Mus musculus Ogfod2 – 2-oxoglutarate and iron-dependent oxygenase domain-containing protein 2

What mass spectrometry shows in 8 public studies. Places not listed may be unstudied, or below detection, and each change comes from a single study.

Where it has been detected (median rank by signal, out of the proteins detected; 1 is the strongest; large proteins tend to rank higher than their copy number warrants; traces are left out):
mini-oocytes	#3200 of 6000 (1 study)
full-grown oocytes	#2700 of 4200 (1 study)
subcutaneous adipose tissue	#4200 of 8700 (1 study)
visceral adipose tissue	#4500 of 8700 (1 study)
pancreas	#4500 of 7900 (1 study)
brown adipose tissue	#4800 of 7900 (1 study)
kidney	#7000 of 11000 (1 study)

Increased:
splenic CD23+ B cells from mice, purified and stimulated in vitro; TLR9 ligand added vs none, in wild-type B cells stimulated with anti-IgM and anti-CD40: 1.6× (n=4)
splenic CD23+ B cells from mice, purified and stimulated in vitro; TLR9 ligand added vs none, in Rock1 knockout B cells stimulated with anti-IgM and anti-CD40: 1.4× (n=4)
mouse MIN6 pancreatic beta-cells; Tmed6 knockdown vs control: 1.6× (n=4)
subcutaneous white adipose tissue of male C57BL/6J mice; cold (5 °C) vs thermoneutral (30 °C), 3 weeks: 1.8× (n=5)

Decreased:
inflammatory monocytes isolated from bone marrow of mice; St8sia4 knockout vs wild type: 2.2× (n=4)